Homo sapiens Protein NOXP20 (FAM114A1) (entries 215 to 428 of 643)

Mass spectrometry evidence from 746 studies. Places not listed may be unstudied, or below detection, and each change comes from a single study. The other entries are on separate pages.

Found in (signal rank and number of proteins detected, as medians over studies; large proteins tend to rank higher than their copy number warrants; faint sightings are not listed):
keratinocytes [rank 1500 of 4000 (5 studies, 1000 to 1700)]
SNU-423 cells [rank 2000 of 6600 (1 study)]
granulosa cells [rank 1600 of 4000 (4 studies, 1100 to 2300)]
mammary xenograft tumor (Homo sapiens with Mus musculus) [rank 2200 of 8100 (1 study)]
lung [rank 1700 of 4700 (7 studies, 1000 to 2900)]
meningioma [rank 1100 of 2100 (1 study)]
brain microvascular endothelial cells [rank 1700 of 4900 (5 studies, 1500 to 2200)]
urothelial cells [rank 2100 of 7500 (1 study)]
U2OS cells [rank 1800 of 5400 (17 studies, middle half 1500 to 1900)]
HBEC3-KT cells [rank 1700 of 4600 (1 study)]
H441 cells [rank 2200 of 7700 (2 studies, 1800 to 2600)]
RCC4 cells [rank 2000 of 6300 (1 study)]
tumor pericytes [rank 1900 of 5600 (1 study)]
HepAD38 cells [rank 1700 of 4400 (1 study)]
A549-ACE2 cells (Homo sapiens with Severe acute respiratory syndrome coronavirus 2) [rank 2000 of 6000 (2 studies, 1600 to 2400)]
MDA-MB-231-LM2 cells [rank 1900 of 5600 (1 study)]
pancreatic stellate cells [rank 1300 of 2600 (2 studies, 650 to 2000)]
astrocytes [rank 1800 of 4800 (2 studies, 1200 to 2400)]
ovarian clear cell carcinoma cells [rank 2000 of 6100 (1 study)]
T47D cells [rank 1900 of 5200 (4 studies, 1000 to 3000)]
SNU-C5 cells (Homo sapiens with Escherichia coli) [rank 2500 of 9100 (1 study)]
HPNE cells [rank 1800 of 4900 (1 study)]
HPAC cells [rank 1700 of 4300 (2 studies, 1600 to 1800)]
WPMY-1 cells [rank 1400 of 3100 (1 study)]
EGI-1 cells [rank 2000 of 5800 (1 study)]
HCC1937 cells [rank 1700 of 4100 (1 study)]
TIG-3 cells [rank 2100 of 6700 (1 study)]
SUM159PT cells [rank 2000 of 6000 (4 studies, 990 to 3400)]
pancreatic tumor epithelium [rank 1500 of 3200 (1 study)]
jejunal enteroids [rank 2200 of 6700 (1 study)]
A549-ACE2 cells [rank 2000 of 6000 (2 studies, 1500 to 2600)]
hCMEC/D3 cells [rank 2000 of 5500 (2 studies, 1800 to 2100)]
diffuse intrinsic pontine glioma cells [rank 1600 of 3800 (1 study)]
MDA-MB-468 cells [rank 2100 of 6200 (4 studies, 1900 to 2300)]
ERα-CALUX cells [rank 1800 of 4700 (1 study)]
Ishikawa cells [rank 1900 of 5400 (2 studies, 1500 to 2300)]
OE33 cells [rank 1600 of 3700 (1 study)]
bile duct [rank 1800 of 4600 (1 study)]
A549 cells [rank 2100 of 6500 (24 studies, middle half 1800 to 2700)]
1321N1 cells [rank 2800 of 11000 (1 study)]
ES-2 cells [rank 1900 of 4800 (1 study)]
MelJuSo cells [rank 1900 of 5000 (2 studies, 1100 to 2700)]
EA.hy926 cells [rank 2400 of 7900 (2 studies, 2100 to 2700)]
colorectal tumor [rank 1900 of 5100 (4 studies, 1400 to 3000)]
MCF7 and T47D cells [rank 2300 of 7400 (1 study)]
MKN cells [rank 1300 of 2200 (1 study)]
LM3 cells [rank 2000 of 5300 (1 study)]
hepatocyte spheroids [rank 1500 of 3200 (3 studies, 1300 to 1600)]
colon [rank 1800 of 4400 (7 studies, 880 to 2300)]
WM239A cells [rank 2300 of 7200 (1 study)]
Caki-2 cells [rank 1600 of 3300 (1 study)]
HSMM-C3 cells [rank 1800 of 4100 (1 study)]
SNU-C5 cells [rank 2400 of 8000 (1 study)]
stem cell-derived cardiomyocyte aggregates [rank 1700 of 4000 (1 study)]
right atrium [rank 2000 of 5200 (2 studies, 1900 to 2100)]
HUVEC-CS cells [rank 2100 of 5900 (1 study)]
bone marrow plasma cells [rank 1500 of 2800 (1 study)]
pancreatic neuroendocrine neoplasm [rank 2300 of 7000 (1 study)]
thoracic aorta [rank 2300 of 6800 (1 study)]
ovarian tumor [rank 2400 of 7300 (3 studies, 1800 to 2600)]
glioma stem cells [rank 2400 of 7000 (3 studies, 1400 to 2700)]
skin [rank 1800 of 4200 (6 studies, 1000 to 3100)]
lung tumor [rank 1900 of 4700 (5 studies, 940 to 3300)]
mammary epithelial and breast cancer cell lines [rank 1800 of 4300 (1 study)]
Huh7 cells [rank 2400 of 7300 (10 studies, middle half 1400 to 3300)]
subcutaneous adipose tissue [rank 1600 of 3100 (4 studies, 1000 to 2100)]
retinal pigment epithelium [rank 2400 of 7100 (1 study)]
melanoma tumor [rank 1500 of 2700 (1 study)]
DAOY cells [rank 2400 of 7000 (1 study)]
ECRF24 cells [rank 1700 of 3300 (1 study)]
testis [rank 2200 of 5700 (1 study)]
LS180 cells [rank 3000 of 11000 (1 study)]
HMC3 cells [rank 2600 of 8100 (2 studies, 1300 to 3800)]
Caki-1 cells [rank 1500 of 2800 (2 studies, 1200 to 1800)]
HFF cells infected with parasites (Toxoplasma gondii with Homo sapiens) [rank 1800 of 4000 (1 study)]
monocyte-derived macrophages [rank 2200 of 5800 (2 studies, 740 to 3700)]
fibroblasts (Homo sapiens with Human betaherpesvirus 5) [rank 2400 of 6900 (1 study)]
NCH82 cells [rank 1500 of 2600 (1 study)]
A549-hACE2 cells [rank 2400 of 6700 (1 study)]
SU.86.86 cells [rank 2600 of 7900 (1 study)]
head and neck squamous cell carcinoma tumor [rank 2800 of 9200 (1 study)]
THP-1 macrophages [rank 2200 of 5500 (3 studies, 1900 to 3800)]
esophageal epithelium [rank 1500 of 2500 (1 study)]
C-28/I2 cells [rank 1800 of 3800 (1 study)]
PANC-1 cells [rank 2400 of 6600 (5 studies, 1600 to 4000)]
PC-3 cells [rank 2400 of 6400 (9 studies, middle half 2100 to 2500)]
dermal microvascular endothelial cells [rank 2400 of 6700 (2 studies, 1200 to 3700)]
giant cell tumor of bone cells [rank 2500 of 7000 (1 study)]
visceral adipose tissue [rank 1500 of 2400 (2 studies, 1200 to 1700)]
primary hepatocytes [rank 2100 of 4900 (3 studies, 990 to 2300)]
iPSC-derived podocytes [rank 1800 of 3400 (1 study)]
451Lu cells [rank 1900 of 4000 (1 study)]
KYSE-270 cells [rank 2700 of 8300 (1 study)]
honeycomb cyst airway [rank 1800 of 3500 (1 study)]
A549-hACE2 cells (Homo sapiens with Severe acute respiratory syndrome coronavirus 2) [rank 2500 of 6700 (1 study)]
Huh7 cells (Homo sapiens with MERS coronavirus) [rank 2500 of 6900 (1 study)]
NCI-H1975 cells [rank 2200 of 5500 (2 studies, 1500 to 3000)]
endometrium [rank 1900 of 4000 (1 study)]
exocrine pancreas [rank 2400 of 5800 (2 studies, 1900 to 2900)]
ACHN cells [rank 1800 of 3400 (1 study)]
SKOV3-IP1 cells [rank 2500 of 6300 (1 study)]
neuroblastoma cells [rank 1500 of 2300 (2 studies, 450 to 2500)]
Huh7 cells (Homo sapiens with Severe acute respiratory syndrome coronavirus 2) [rank 2400 of 5900 (2 studies, 1000 to 3700)]
BT-20 cells [rank 2400 of 6000 (2 studies, 1700 to 3200)]
HPAF-II cells [rank 1900 of 3800 (2 studies, 1600 to 2200)]
embryoid bodies [rank 2100 of 4700 (1 study)]
RPTEC/TERT1 cells [rank 1800 of 3300 (2 studies, 1600 to 2000)]
oral squamous cell carcinoma [rank 2100 of 4600 (1 study)]
myospheres [rank 1600 of 2500 (1 study)]
JHOC-5 cells [rank 2600 of 6900 (2 studies, 2200 to 3000)]
HepG2 cells [rank 2500 of 6400 (18 studies, middle half 2100 to 3000)]
LNCaP cells [rank 2200 of 5000 (8 studies, middle half 1500 to 2700)]
OVCAR-8 cells [rank 2500 of 6300 (2 studies, 2400 to 2600)]
pancreatic cancer cells [rank 2700 of 7000 (2 studies, 2500 to 2800)]
teratoma [rank 1800 of 3400 (1 study)]
DLD-1 cells [rank 2600 of 6800 (4 studies, 2000 to 4600)]
thyroid gland [rank 2100 of 4100 (2 studies, 2000 to 2100)]
SK-N-SH cells (Homo sapiens with West Nile virus) [rank 1800 of 3200 (1 study)]
K029A cells [rank 2600 of 6600 (1 study)]
breast tumor [rank 2000 of 3900 (4 studies, 1300 to 3000)]
A549 cells (Homo sapiens with Influenza A virus) [rank 2700 of 7100 (4 studies, 1700 to 3500)]
Capan-2 cells [rank 2000 of 3700 (2 studies, 1500 to 2500)]
WM-266-4 cells [rank 1600 of 2500 (1 study)]
H1975 cells [rank 1800 of 3000 (1 study)]
CFPAC-1 cells [rank 1600 of 2300 (1 study)]
proximal tubular epithelial cells [rank 2600 of 6400 (1 study)]
fibroblastic foci [rank 1700 of 2700 (1 study)]
SK-N-SH cells (Homo sapiens with Japanese encephalitis virus) [rank 1900 of 3200 (1 study)]
A431/CCKBR cells [rank 2000 of 3500 (1 study)]
nasal epithelium ALI culture (Homo sapiens with Severe acute respiratory syndrome coronavirus 2) [rank 2200 of 4300 (1 study)]
COR-L24 cells [rank 3100 of 8500 (1 study)]
A549 cells (Homo sapiens with Severe acute respiratory syndrome coronavirus 2) [rank 2200 of 4500 (3 studies, 850 to 2300)]
A1847 cells [rank 2200 of 4400 (1 study)]
KURAMOCHI cells [rank 2400 of 5100 (1 study)]
kidney organoids [rank 2100 of 3800 (2 studies, 1900 to 2300)]
A549 cells (Homo sapiens with Influenza B virus) [rank 2400 of 5300 (1 study)]
RD cells [rank 2900 of 7700 (2 studies, 2800 to 3100)]
nasal epithelium ALI culture [rank 2200 of 4300 (1 study)]
HLE-B3 cells [rank 2300 of 4600 (1 study)]
SW1710 cells [rank 1700 of 2500 (1 study)]
A549 cells (Homo sapiens with Human adenovirus C serotype 5) [rank 2500 of 5600 (1 study)]
SK-N-SH cells [rank 2000 of 3300 (1 study)]
HK-2 cells [rank 2300 of 4600 (2 studies, 1800 to 2800)]
SK-HEP-1 cells [rank 2100 of 3600 (1 study)]
BLM cells [rank 3000 of 7700 (1 study)]
urothelial tumor cells [rank 2100 of 3700 (1 study)]
MCF-7 cells [rank 2800 of 6400 (13 studies, middle half 1700 to 3900)]
SCC13 cells [rank 2300 of 4400 (1 study)]
cancer cell lines [rank 2900 of 6900 (2 studies, 2400 to 3300)]
HMEC-1 cells [rank 2000 of 3300 (1 study)]
iPSC-derived retinal pigment epithelium [rank 3000 of 7600 (1 study)]
alveolar type 2 epithelial cells [rank 1800 of 2600 (1 study)]
SW1990 cells [rank 2900 of 7000 (1 study)]
heart left ventricle [rank 2900 of 6800 (2 studies, 2400 to 3300)]
sperm [rank 2900 of 6800 (2 studies, 1200 to 4500)]
A375 cells [rank 2700 of 5900 (12 studies, middle half 2200 to 3900)]
EBC-1 cells [rank 2500 of 5000 (2 studies, 1600 to 3400)]
skeletal muscle fibers [rank 2000 of 3200 (1 study)]
GP2d cells [rank 2800 of 6200 (1 study)]
MIA PaCa-2 cells [rank 2900 of 6800 (5 studies, 2200 to 5100)]
iPSC-derived cardioids [rank 2400 of 4600 (1 study)]
pancreatic duct-like organoids [rank 2600 of 5200 (2 studies, 2500 to 2600)]
exocrine pancreas parenchyma [rank 2700 of 5900 (1 study)]
HT-1080 cells [rank 3300 of 8200 (3 studies, 2300 to 4800)]
Caco-2 cells (Homo sapiens with Severe acute respiratory syndrome coronavirus 2) [rank 2600 of 5200 (3 studies, 2200 to 4700)]
MEL202 R625G-DEG cells [rank 3200 of 7900 (1 study)]
MNT-1 cells [rank 2800 of 5800 (2 studies, 1700 to 3900)]
OV81.2 cells [rank 3100 of 7200 (1 study)]
breast [rank 2800 of 5900 (3 studies, 1000 to 3000)]
epithelial cells [rank 2000 of 2900 (1 study)]
HCT116 cells [rank 2800 of 5900 (24 studies, middle half 2300 to 3700)]
CHME3 cells [rank 2300 of 3800 (1 study)]
melanoma [rank 3200 of 7400 (2 studies, 3000 to 3300)]
ileum [rank 2200 of 3500 (1 study)]
GSC456 glioblastoma stem cells [rank 3200 of 7000 (1 study)]
UPMD2 cells [rank 2100 of 3200 (1 study)]
epidermis of skin equivalent [rank 2300 of 3700 (1 study)]
2102Ep cells [rank 2200 of 3200 (1 study)]
MCF10A cells [rank 3200 of 6800 (6 studies, 1600 to 4000)]
CuFi-5 cells [rank 2300 of 3700 (1 study)]
Calu-3 cells (Homo sapiens with Severe acute respiratory syndrome coronavirus 2) [rank 3400 of 7400 (3 studies, 2600 to 4700)]
LPS141 cells [rank 3200 of 6600 (1 study)]
SK-MEL-239 cells [rank 2700 of 4700 (1 study)]
KM12SM cells [rank 3200 of 6700 (1 study)]
differentiated neurons [rank 2200 of 3200 (1 study)]
skeletal muscle [rank 2400 of 3700 (2 studies, 2000 to 2800)]
liver metastasis [rank 3300 of 7000 (1 study)]
C3A cells [rank 2300 of 3400 (1 study)]
urothelial tumoroids [rank 2500 of 3800 (1 study)]
Hep3B2.1-7 cells [rank 3200 of 6600 (1 study)]
BT-474 cells [rank 3000 of 5800 (4 studies, 1100 to 5800)]
KM12C cells [rank 3300 of 6800 (1 study)]
tumor [rank 3200 of 6200 (1 study)]
differentiated neural progenitor cells [rank 3100 of 5900 (1 study)]
medulloblastoma [rank 3600 of 7700 (2 studies, 3300 to 3800)]
stem cell-derived islets [rank 2800 of 4700 (1 study)]
22Rv1 cells [rank 3000 of 5200 (5 studies, 2500 to 3300)]
cerebral organoids [rank 3400 of 6800 (4 studies, 1400 to 3900)]
pancreatic islets [rank 2800 of 4700 (3 studies, 1600 to 3100)]
colon cancer cells [rank 3200 of 6100 (1 study)]
microglia [rank 3500 of 7200 (1 study)]
pleura [rank 3100 of 5500 (1 study)]
soleus muscle [rank 3200 of 5800 (1 study)]
colon organoids [rank 3100 of 5400 (2 studies, 2300 to 3900)]
PSN1 cells [rank 4000 of 8900 (1 study)]
OVSAHO cells [rank 3000 of 5000 (1 study)]
kidney tubules [rank 3000 of 5000 (1 study)]
colorectal cancer organoids [rank 3300 of 6200 (3 studies, 1300 to 3800)]
RKO cells [rank 3400 of 6600 (4 studies, 2500 to 4000)]
medulloblastoma tumor [rank 3800 of 8300 (1 study)]
pancreatic stroma [rank 3100 of 5300 (1 study)]
kidney tubulointerstitium [rank 3600 of 6800 (1 study)]
skin tumor [rank 3500 of 6500 (1 study)]
kidney cortex [rank 3400 of 6200 (1 study)]